Title: np – Purine nucleoside phosphorylase in Danio rerio

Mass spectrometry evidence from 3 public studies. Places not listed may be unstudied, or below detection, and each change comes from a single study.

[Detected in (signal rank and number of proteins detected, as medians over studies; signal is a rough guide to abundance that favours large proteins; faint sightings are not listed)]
- liver | rank 1000 of 5200 (1 study)
- larva | rank 1600 of 6000 (1 study)
- embryo | rank 4400 of 7700 (1 study)